Title: GRID2IP Delphilin, Homo sapiens

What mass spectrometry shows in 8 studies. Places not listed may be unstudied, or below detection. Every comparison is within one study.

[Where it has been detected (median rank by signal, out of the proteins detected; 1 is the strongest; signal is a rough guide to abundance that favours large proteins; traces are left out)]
- Purkinje cells; no. 1200 of 3400 (1 study)
- esophagus; no. 1100 of 1600 (1 study)
- cerebellum; no. 2000 of 3700 (4 studies, 1400 to 2200)

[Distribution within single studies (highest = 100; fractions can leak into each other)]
- RCH-ACV cells 100, COG-LL-355h cells 90, COG-LL-319h cells 86, 697 cells 77, down to A3 cells 14

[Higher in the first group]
- human SU-DHL-6 diffuse large B cell lymphoma cells | DOT1L inhibitor plus EZH2 inhibitor vs DMSO | 2.9x (n=4)

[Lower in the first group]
- esophageal epithelial biopsies from adults | eosinophilic esophagitis vs healthy control | 1.6x (n=10)